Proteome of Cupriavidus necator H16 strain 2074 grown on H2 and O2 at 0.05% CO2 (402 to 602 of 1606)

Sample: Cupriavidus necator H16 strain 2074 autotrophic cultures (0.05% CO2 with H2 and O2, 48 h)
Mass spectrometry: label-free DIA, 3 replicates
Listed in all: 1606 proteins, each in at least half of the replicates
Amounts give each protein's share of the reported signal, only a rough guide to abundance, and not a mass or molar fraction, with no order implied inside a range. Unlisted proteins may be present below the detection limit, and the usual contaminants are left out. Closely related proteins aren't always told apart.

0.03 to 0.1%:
{"Gene": "abmD", "Accession": "Q0K8X4", "Protein name": "Putative acyl-CoA dehydrogenase"}
{"Gene": "argF", "Accession": "Q0K783", "Protein name": "Ornithine carbamoyltransferase"}
{"Gene": "aroG1", "Accession": "Q0KCK8", "Protein name": "Phospho-2-dehydro-3-deoxyheptonate aldolase"}
{"Gene": "asd", "Accession": "Q0K8H1", "Protein name": "Aspartate-semialdehyde dehydrogenase"}
{"Gene": "cadA", "Accession": "Q0K0P5", "Protein name": "Putative heavy metal efflux P-type ATPase"}
{"Gene": "copB", "Accession": "Q0JZ58", "Protein name": "Copper resistance protein B, copper extruder"}
{"Gene": "coxL1", "Accession": "Q0KEI3", "Protein name": "Aerobic-type carbon monoxide dehydrogenase homolog, large subunit"}
{"Gene": "coxL2", "Accession": "Q0KDS2", "Protein name": "Aerobic-type carbon monoxide dehydrogenase homolog, large subunit"}
{"Gene": "cysI1", "Accession": "Q0K7E6", "Protein name": "Sulfite reductase, beta subunit (Hemoprotein with two 4Fe-4S domains)"}
{"Gene": "cysN1", "Accession": "Q0K7F0", "Protein name": "Sulfate adenylyltransferase"}
{"Gene": "dac", "Accession": "Q0KEW8", "Protein name": "Serine-type D-Ala-D-Ala carboxypeptidase"}
{"Gene": "dgt", "Accession": "Q0K670", "Protein name": "Deoxyguanosinetriphosphate triphosphohydrolase-like protein"}
{"Gene": "dksA1", "Accession": "Q0KF75", "Protein name": "RNA polymerase-binding transcription factor DksA"}
{"Gene": "dxs", "Accession": "Q0K860", "Protein name": "1-deoxy-D-xylulose-5-phosphate synthase"}
{"Gene": "fbp1", "Accession": "Q0KCY0", "Protein name": "Fructose-1,6-bisphosphatase class 1 1"}
{"Gene": "frr", "Accession": "Q0KA19", "Protein name": "Ribosome-recycling factor"}
{"Gene": "glmM", "Accession": "Q0K8Y7", "Protein name": "Phosphoglucosamine mutase"}
{"Gene": "gltD", "Accession": "Q0K673", "Protein name": "Glutamate synthase"}
{"Gene": "gltX", "Accession": "Q0K926", "Protein name": "Glutamate--tRNA ligase"}
{"Gene": "gpmA", "Accession": "Q0KET8", "Protein name": "2,3-bisphosphoglycerate-dependent phosphoglycerate mutase"}
{"Gene": "H16_A0011", "Accession": "Q0KFQ8", "Protein name": "Beta protein"}
{"Gene": "H16_A0161", "Accession": "Q0KFA8", "Protein name": "Thiol:disulfide interchange protein"}
{"Gene": "H16_A0246", "Accession": "Q0KF23", "Protein name": "Methylenetetrahydrofolate reductase"}
{"Gene": "H16_A0252", "Accession": "Q0KF17", "Protein name": "Glutathione S-transferase"}
{"Gene": "H16_A0454", "Accession": "Q0KEG7", "Protein name": "Hypothetical membrane associated protein"}
{"Gene": "H16_A0602", "Accession": "Q0KE21", "Protein name": "Short-chain alcohol dehydrogenase/3-hydroxyacyl-CoA dehydrogenase"}
{"Gene": "H16_A0669", "Accession": "P40289", "Protein name": "Putative tyrosine-protein phosphatase H16_A0669"}
{"Gene": "H16_A0745", "Accession": "Q0KDM8", "Protein name": "NAD-dependent aldehyde dehydrogenase"}
{"Gene": "H16_A0753", "Accession": "Q0KDM0", "Protein name": "Thioredoxin reductase"}
{"Gene": "H16_A0933", "Accession": "Q0KD42", "Protein name": "Zinc-binding dehydrogenase"}
{"Gene": "H16_A1040", "Accession": "Q0KCT9", "Protein name": "Potassium binding protein Kbp"}
{"Gene": "H16_A1090", "Accession": "Q0KCP0", "Protein name": "Glutathione S-transferase"}
{"Gene": "H16_A1332", "Accession": "Q0KBZ9", "Protein name": "Succinyl-CoA:3-ketoacid-coenzyme A transferase subunit B"}
{"Gene": "H16_A1514", "Accession": "Q0KBH5", "Protein name": "Peptidyl-prolyl cis-trans isomerase"}
{"Gene": "H16_A1921", "Accession": "Q0KAE9", "Protein name": "ABC-type transporter, duplicated ATPase domains:Drug RA1 family"}
{"Gene": "H16_A2125", "Accession": "Q0K9U7", "Protein name": "ABC-type transporter, periplasmic component: MUTfamily"}
{"Gene": "H16_A2269", "Accession": "Q0K9F5", "Protein name": "Thioredoxin peroxidase"}
{"Gene": "H16_A2353", "Accession": "Q0K973", "Protein name": "Predicted phosphoribosyltransferase"}
{"Gene": "H16_A2372", "Accession": "Q0K954", "Protein name": "Predicted 3'-5' exonuclease related to the exonuclease domain of PolB"}
{"Gene": "H16_A2382", "Accession": "Q0K944", "Protein name": "ABC-type transporter, ATPase component: NitT family"}
{"Gene": "H16_A2449", "Accession": "Q0K8Y3", "Protein name": "Predicted RNA-binding protein containing KH domain"}
{"Gene": "H16_A2536", "Accession": "Q0K8P8", "Protein name": "Uncharacterized protein, possibly involved in utilization of glycolate and propanediol"}
{"Gene": "H16_A2662", "Accession": "Q0K8C9", "Protein name": "Transcriptional regulator, MocR family"}
{"Gene": "H16_A2803", "Accession": "Q0K7Y9", "Protein name": "Cyclopropane fatty acid synthase"}
{"Gene": "H16_A2891", "Accession": "Q0K7Q4", "Protein name": "Protoporphyrinogen oxidase"}
{"Gene": "H16_A2978", "Accession": "Q0K7G7", "Protein name": "Acyl-CoA synthetase"}
{"Gene": "H16_A3117", "Accession": "Q0K729", "Protein name": "Response regulator"}
{"Gene": "H16_A3307", "Accession": "Q0K6J5", "Protein name": "Putative enoyl-CoA hydratase"}
{"Gene": "H16_A3310", "Accession": "Q0K6J2", "Protein name": "ABC-type transporter, periplasmic component: PAAT family"}
{"Gene": "H16_A3519", "Accession": "Q0K5Z3", "Protein name": "Universal stress protein"}
{"Gene": "H16_B0193", "Accession": "Q0K4T0", "Protein name": "Transcriptional regulator, PspF-family"}
{"Gene": "H16_B1148", "Accession": "Q0K235", "Protein name": "Acyl-CoA synthetase"}
{"Gene": "H16_B1757", "Accession": "Q0K0D5", "Protein name": "Acetyl/propionyl-CoA carboxylase, alpha subunit"}
{"Gene": "H16_B2051", "Accession": "Q0JZJ1", "Protein name": "DUF4397 domain-containing protein"}
{"Gene": "H16_B2053", "Accession": "Q0JZI9", "Protein name": "Conserved hypothetical membrane protein"}
{"Gene": "H16_B2071", "Accession": "Q0JZH1", "Protein name": "Conserved hypothetical membrane protein"}
{"Gene": "H16_B2473", "Accession": "Q0JYB9", "Protein name": "Exoenzymes regulatory protein aepA"}
{"Gene": "hbdH1", "Accession": "Q9X6U2", "Protein name": "D-beta-hydroxybutyrate dehydrogenase"}
{"Gene": "hemY", "Accession": "Q0K7M7", "Protein name": "Uncharacterized enzyme of heme biosynthesis"}
{"Gene": "hipO", "Accession": "Q0K6J8", "Protein name": "Putative peptidase, M20D subfamily"}
{"Gene": "hisA", "Accession": "Q0K692", "Protein name": "1-(5-phosphoribosyl)-5-[(5-phosphoribosylamino)methylideneamino] imidazole-4-carboxamide isomerase"}
{"Gene": "hisS", "Accession": "Q0K963", "Protein name": "Histidine--tRNA ligase"}
{"Gene": "hisZ", "Accession": "Q0K971", "Protein name": "ATP phosphoribosyltransferase regulatory subunit"}
{"Gene": "hoxW", "Accession": "Q79IP0", "Protein name": "[NiFe] hydrogenase (HoxH-specific) C-terminal protease"}
{"Gene": "hypD", "Accession": "P31903", "Protein name": "Hydrogenase maturation factor HypD"}
{"Gene": "ibpA1", "Accession": "Q0KBR3", "Protein name": "Molecular chaperone, HSP20 family"}
{"Gene": "ispG", "Accession": "Q0K962", "Protein name": "4-hydroxy-3-methylbut-2-en-1-yl diphosphate synthase (flavodoxin)"}
{"Gene": "katG", "Accession": "Q0K815", "Protein name": "Catalase-peroxidase"}
{"Gene": "kdsA", "Accession": "Q0KCE4", "Protein name": "2-dehydro-3-deoxyphosphooctonate aldolase"}
{"Gene": "metY1", "Accession": "Q0KC18", "Protein name": "O-Acetylhomoserine sulfhydrylase"}
{"Gene": "mrp", "Accession": "Q0K7K2", "Protein name": "Iron-sulfur cluster carrier protein"}
{"Gene": "murA", "Accession": "Q0K685", "Protein name": "UDP-N-acetylglucosamine 1-carboxyvinyltransferase"}
{"Gene": "murC", "Accession": "Q0K6M5", "Protein name": "UDP-N-acetylmuramate--L-alanine ligase"}
{"Gene": "murD", "Accession": "Q0K6M2", "Protein name": "UDP-N-acetylmuramoylalanine--D-glutamate ligase"}
{"Gene": "nagZ", "Accession": "Q0K8N8", "Protein name": "Beta-hexosaminidase"}
{"Gene": "narG2", "Accession": "Q0JYX7", "Protein name": "Nitrate reductase (quinone)"}
{"Gene": "narX", "Accession": "Q7WX77", "Protein name": "Sensor protein"}
{"Gene": "ndk", "Accession": "Q0K958", "Protein name": "Nucleoside diphosphate kinase"}
{"Gene": "nirS", "Accession": "Q0JYW5", "Protein name": "Cytochrome cd1 nitrite reductase (NirS)"}
{"Gene": "nuoC", "Accession": "Q0KCS8", "Protein name": "NADH-quinone oxidoreductase subunit C"}
{"Gene": "obg", "Accession": "Q0K6P6", "Protein name": "GTPase Obg"}
{"Gene": "panB", "Accession": "Q0K762", "Protein name": "3-methyl-2-oxobutanoate hydroxymethyltransferase"}
{"Gene": "pcm", "Accession": "Q0K7R8", "Protein name": "Protein-L-isoaspartate O-methyltransferase"}
{"Gene": "phaP1", "Accession": "Q0KBV4", "Protein name": "Phasin"}
{"Gene": "pheA", "Accession": "Q0KDI2", "Protein name": "Bifunctional chorismate mutase/prephenate dehydratase"}
{"Gene": "pheS", "Accession": "Q0KBY9", "Protein name": "Phenylalanine--tRNA ligase alpha subunit"}
{"Gene": "PHG228", "Accession": "Q7WXA8", "Protein name": "Usp domain-containing protein"}
{"Gene": "pmbA", "Accession": "Q0K887", "Protein name": "Microcin-processing peptidase 1"}
{"Gene": "polA", "Accession": "Q0K851", "Protein name": "DNA polymerase I"}
{"Gene": "qcrA", "Accession": "Q0K6A5", "Protein name": "Ubiquinol-cytochrome c reductase iron-sulfur subunit"}
{"Gene": "rfbF", "Accession": "Q0K7Q2", "Protein name": "Putative glucose-1-phosphate cytidylyltransferase"}
{"Gene": "ribBA", "Accession": "Q0K7U0", "Protein name": "3,4-dihydroxy-2-butanone 4-phosphate synthase"}
{"Gene": "rpmA", "Accession": "Q0K6P5", "Protein name": "Large ribosomal subunit protein bL27"}
{"Gene": "rpsN", "Accession": "Q0K632", "Protein name": "Small ribosomal subunit protein uS14"}
{"Gene": "rpsQ", "Accession": "Q0K628", "Protein name": "Small ribosomal subunit protein uS17"}
{"Gene": "sdhC", "Accession": "Q0K8F7", "Protein name": "Succinate dehydrogenase cytochrome b556 subunit"}
{"Gene": "secD", "Accession": "Q0K731", "Protein name": "Protein translocase subunit SecD"}
{"Gene": "thrC", "Accession": "Q0K9F9", "Protein name": "Threonine synthase"}

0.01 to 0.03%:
{"Gene": "abmA", "Protein id": "Q0K8X1", "Name": "2-Aminobenzoyl-CoA monooxygenase/reductase"}
{"Gene": "acoB", "Protein id": "P27746", "Name": "Acetoin:2,6-dichlorophenolindophenol oxidoreductase subunit beta"}
{"Gene": "acrA8", "Protein id": "Q0K3P5", "Name": "Cation/multidrug efflux system, mebrane-fusion component"}
{"Gene": "argB", "Protein id": "Q0KF61", "Name": "Acetylglutamate kinase"}
{"Gene": "aroB", "Protein id": "Q0K669", "Name": "3-dehydroquinate synthase"}
{"Gene": "bamB", "Protein id": "Q0K965", "Name": "Outer membrane protein assembly factor BamB"}
{"Gene": "bamD", "Protein id": "Q0KBQ3", "Name": "Outer membrane protein assembly factor BamD"}
{"Gene": "bfr2", "Protein id": "Q0KEU2", "Name": "Bacterioferritin"}
{"Gene": "can", "Protein id": "Q0KFA0", "Name": "Carbonic anhydrase"}
{"Gene": "cbiP", "Protein id": "Q0K7I4", "Name": "Cobyric acid synthase"}
{"Gene": "ccoO", "Protein id": "Q0K9A7", "Name": "Cbb3-type cytochrome oxidase, monoheme subunit II"}
{"Gene": "ccoP", "Protein id": "Q0K9A9", "Name": "Cbb3-type cytochrome c oxidase subunit"}
{"Gene": "clpP", "Protein id": "Q0KBK4", "Name": "ATP-dependent Clp protease proteolytic subunit"}
{"Gene": "coxM1", "Protein id": "Q0KEI4", "Name": "Carbon monoxide dehydrogenase homolog, medium chain"}
{"Gene": "cpaE2", "Protein id": "Q0K4T7", "Name": "Flp pilus assembly ATPase"}
{"Gene": "ctp", "Protein id": "Q0KET9", "Name": "C-terminal processing peptidase-3, periplasmic"}
{"Gene": "cysS", "Protein id": "Q0KCA9", "Name": "Cysteine--tRNA ligase"}
{"Gene": "dat", "Protein id": "Q0K8R2", "Name": "Aminotransferase class IV (Putative D-alanine transaminase)"}
{"Gene": "dnaG", "Protein id": "Q0K866", "Name": "DNA primase"}
{"Gene": "dnaX", "Protein id": "Q0K937", "Name": "DNA polymerase III subunit gamma/tau"}
{"Gene": "fabD", "Protein id": "Q0K8M0", "Name": "Malonyl CoA-acyl carrier protein transacylase"}
{"Gene": "ftsH", "Protein id": "Q0K8Y5", "Name": "ATP-dependent zinc metalloprotease FtsH"}
{"Gene": "gatA", "Protein id": "Q0KFF8", "Name": "Glutamyl-tRNA(Gln) amidotransferase subunit A"}
{"Gene": "gdhA2", "Protein id": "Q0JZU7", "Name": "Glutamate dehydrogenase"}
{"Gene": "glmU", "Protein id": "Q0KF07", "Name": "Bifunctional protein GlmU"}
{"Gene": "gloA1", "Protein id": "Q0KEA4", "Name": "Lactoylglutathione lyase"}
{"Gene": "gshB", "Protein id": "Q0KEU7", "Name": "Glutathione synthetase"}
{"Gene": "H16_A0062", "Protein id": "Q0KFK7", "Name": "Inosine-5'-monophosphate dehydrogenase"}
{"Gene": "H16_A0186", "Protein id": "Q0KF83", "Name": "Hydroxymethylglutaryl-CoA lyase"}
{"Gene": "H16_A0364", "Protein id": "Q0KEQ6", "Name": "Predicted Zn-dependent peptidase, M16B subfamily"}
{"Gene": "H16_A0365", "Protein id": "Q0KEQ5", "Name": "Predicted Zn-dependent peptidase"}
{"Gene": "H16_A0376", "Protein id": "Q0KEP5", "Name": "O-linked N-acetylglucosamine transferase OGT"}
{"Gene": "H16_A0402", "Protein id": "Q0KEL9", "Name": "Single-stranded DNA-binding protein"}
{"Gene": "H16_A0733", "Protein id": "Q0KDP0", "Name": "LemA like protein"}
{"Gene": "H16_A0952", "Protein id": "Q0KD24", "Name": "Stress-induced protein"}
{"Gene": "H16_A1325", "Protein id": "Q0KC06", "Name": "Short chain dehydrogenase"}
{"Gene": "H16_A1365", "Protein id": "Q0KBX0", "Name": "DUF1488 domain-containing protein"}
{"Gene": "H16_A1425", "Protein id": "Q0KBR1", "Name": "dTDP-glucose 4-6-dehydratase"}
{"Gene": "H16_A1528", "Protein id": "Q0KBG1", "Name": "Acetyl-CoA acetyltransferase"}
{"Gene": "H16_A2046", "Protein id": "Q0KA25", "Name": "Hypothetical outer membrane protein"}
{"Gene": "H16_A2065", "Protein id": "Q0KA06", "Name": "Aminotransferase, class I and II"}
{"Gene": "H16_A2374", "Protein id": "Q0K952", "Name": "Metallopeptidase, M23B subfamily"}
{"Gene": "H16_A2498", "Protein id": "Q0K8T5", "Name": "ABC-type sugar transporter, periplasmic component"}
{"Gene": "H16_A2640", "Protein id": "Q0K8E9", "Name": "DUF2863 family protein"}
{"Gene": "H16_A2687", "Protein id": "Q0K8A5", "Name": "FOG: FHA domain protein"}
{"Gene": "H16_A2902", "Protein id": "Q0K7P3", "Name": "Methyltransf_21 domain-containing protein"}
{"Gene": "H16_A2940", "Protein id": "Q0K7K5", "Name": "Ferredoxin"}
{"Gene": "H16_A3024", "Protein id": "Q0K7C2", "Name": "2-Polyprenylphenol hydroxylase"}
{"Gene": "H16_A3176", "Protein id": "Q0K6X0", "Name": "Carbohydrate kinase, PfkB family"}
{"Gene": "H16_A3267", "Protein id": "Q0K6N0", "Name": "Glutathione-dependent peroxiredoxin"}
{"Gene": "H16_A3448", "Protein id": "Q0K655", "Name": "Uncharacterized protein conserved in bacteria"}
{"Gene": "H16_A3629", "Protein id": "Q0K5N5", "Name": "Tetratricopeptide repeat protein"}
{"Gene": "H16_B0766", "Protein id": "Q0K361", "Name": "Probable extra-cytoplasmic solute receptor"}
{"Gene": "H16_B1347", "Protein id": "Q0K1I7", "Name": "Putative peptidase, C56 family"}
{"Gene": "H16_B1582", "Protein id": "Q0K0V5", "Name": "DUF1254 domain-containing protein"}
{"Gene": "H16_B1588", "Protein id": "Q0K0U9", "Name": "Zn-dependent hydrolase or glyoxylase,metallo-beta-lactamase superfamily"}
{"Gene": "H16_B2204", "Protein id": "Q0JZ38", "Name": "Glyco_hydro_114 domain-containing protein"}
{"Gene": "H16_B2239", "Protein id": "Q0JZ03", "Name": "Alkyl hydroperoxide reductase C"}
{"Gene": "H16_B2496", "Protein id": "Q0JY96", "Name": "3-Oxoacyl-[acyl-carrier protein] reductase"}
{"Gene": "hemB", "Protein id": "Q0K650", "Name": "Delta-aminolevulinic acid dehydratase"}
{"Gene": "hisB", "Protein id": "Q0K689", "Name": "Imidazoleglycerol-phosphate dehydratase"}
{"Gene": "hisD", "Protein id": "Q0K687", "Name": "Histidinol dehydrogenase"}
{"Gene": "hisG", "Protein id": "Q0K686", "Name": "ATP phosphoribosyltransferase"}
{"Gene": "hldA", "Protein id": "Q0KDH1", "Name": "D-beta-D-heptose 7-phophosphate kinase"}
{"Gene": "hoxB", "Protein id": "Q79IP7", "Name": "Regulatory"}
{"Gene": "hoxV", "Protein id": "P31914", "Name": "Hydrogenase expression/formation protein HoxV"}
{"Gene": "hypE", "Protein id": "P31905", "Name": "Carbamoyl dehydratase HypE"}
{"Gene": "ilvA", "Protein id": "Q0KEJ4", "Name": "L-threonine dehydratase"}
{"Gene": "ldh", "Protein id": "Q07251", "Name": "L-lactate dehydrogenase"}
{"Gene": "lolA", "Protein id": "Q0KDL8", "Name": "Outer-membrane lipoprotein carrier protein"}
{"Gene": "lpdaA", "Protein id": "Q0K5E1", "Name": "Dihydrolipoamide dehydrogenase (E3 component of pyruvate or 2-oxoglutarate DH-complexes)"}
{"Gene": "ltaA", "Protein id": "Q0K830", "Name": "L-threonine aldolase"}
{"Gene": "metB", "Protein id": "Q0K8I3", "Name": "O-succinylhomoserine sulfhydrylase"}
{"Gene": "mgsA", "Protein id": "Q0KD43", "Name": "Methylglyoxal synthase"}
{"Gene": "mmsA1", "Protein id": "Q0KEZ7", "Name": "Methylmalonate-semialdehyde dehydrogenase"}
{"Gene": "mscL", "Protein id": "Q0K6A4", "Name": "Large-conductance mechanosensitive channel"}
{"Gene": "msrA", "Protein id": "Q0K7Y7", "Name": "Peptide methionine sulfoxide reductase MsrA"}
{"Gene": "murC1", "Protein id": "Q0K6X9", "Name": "UDP-N-acetylmuramate--L-alanyl-gamma-D-glutamyl-meso-2,6-diaminoheptandioate ligase"}
{"Gene": "murE", "Protein id": "Q0K6L9", "Name": "UDP-N-acetylmuramoyl-L-alanyl-D-glutamate--2,6-diaminopimelate ligase"}
{"Gene": "murF", "Protein id": "Q0K6M0", "Name": "UDP-N-acetylmuramoyl-tripeptide--D-alanyl-D-alanine ligase"}
{"Gene": "mutS", "Protein id": "Q0KCC0", "Name": "DNA mismatch repair protein MutS"}
{"Gene": "paaH2", "Protein id": "Q0KCM8", "Name": "3-Hydroxyacyl-CoA dehydrogenase"}
{"Gene": "paaL1", "Protein id": "Q0K6I9", "Name": "Phenylacetate-coenzyme A ligase"}
{"Gene": "panC", "Protein id": "Q0K7I6", "Name": "Pantothenate synthetase"}
{"Gene": "panD", "Protein id": "Q9ZHI5", "Name": "Aspartate 1-decarboxylase"}
{"Gene": "pgi", "Protein id": "Q0KBI7", "Name": "Glucose-6-phosphate isomerase"}
{"Gene": "PHG258", "Protein id": "Q7WX84", "Name": "Putative 2-nitropropane dioxygenase"}
{"Gene": "pntB3", "Protein id": "Q0K715", "Name": "NAD(P) transhydrogenase subunit beta"}
{"Gene": "proC", "Protein id": "Q0K740", "Name": "Pyrroline-5-carboxylate reductase"}
{"Gene": "putA", "Protein id": "Q0K5N3", "Name": "Bifunctional protein PutA"}
{"Gene": "pyrE", "Protein id": "Q0KF45", "Name": "Orotate phosphoribosyltransferase"}
{"Gene": "ribH", "Protein id": "Q0K7T9", "Name": "6,7-dimethyl-8-ribityllumazine synthase"}
{"Gene": "rplL", "Protein id": "Q0K605", "Name": "Large ribosomal subunit protein bL12"}
{"Gene": "rplX", "Protein id": "Q0K630", "Name": "Large ribosomal subunit protein uL24"}
{"Gene": "rpoN", "Protein id": "P28615", "Name": "RNA polymerase sigma-54 factor"}
{"Gene": "rpsO", "Protein id": "Q0KCT5", "Name": "Small ribosomal subunit protein uS15"}
{"Gene": "rsfS", "Protein id": "Q0KD63", "Name": "Ribosomal silencing factor RsfS"}
{"Gene": "serS", "Protein id": "Q0KDK9", "Name": "Serine--tRNA ligase"}
{"Gene": "surA", "Protein id": "Q0KEA9", "Name": "Chaperone SurA"}
{"Gene": "tal", "Protein id": "Q0K979", "Name": "Transaldolase"}
{"Gene": "ttg2D", "Protein id": "Q0K680", "Name": "ABC-type transporter, auxilary periplasmic component involved in toluene tolerance"}
{"Gene": "ubiU", "Protein id": "Q7WX85", "Name": "Ubiquinone biosynthesis protein UbiU"}
{"Gene": "ugd", "Protein id": "Q0KDH2", "Name": "UDP-glucose 6-dehydrogenase"}